# MYBPC2 (myosin binding protein C2) in Sus scrofa

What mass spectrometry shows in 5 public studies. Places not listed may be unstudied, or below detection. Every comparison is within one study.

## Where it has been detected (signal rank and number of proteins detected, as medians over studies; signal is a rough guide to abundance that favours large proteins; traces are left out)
  skeletal muscle  rank 36 of 1900 (2 studies, 28 to 45)
  fermented sausage (Sus scrofa with Lactococcus lactis)  rank 42 of 1900 (1 study)
  skeletal muscle  rank 36 of 780 (1 study)
  longissimus dorsi muscle  rank 1300 of 5100 (1 study)

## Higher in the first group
  longissimus dorsi muscle of large-body Lijiang pigs | 6 months vs 0 months old, large-body Lijiang pigs | 190× (n=3)
  longissimus dorsi muscle of small-body Lijiang pigs | 6 months vs 0 months old, small-body Lijiang pigs | 33× (n=3)

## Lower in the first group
  skeletal muscle (tibialis cranialis) of 3.5-month-old pigs | Duchenne muscular dystrophy model (DMD exon 52 deletion) vs wild type | 2.5× (n=3)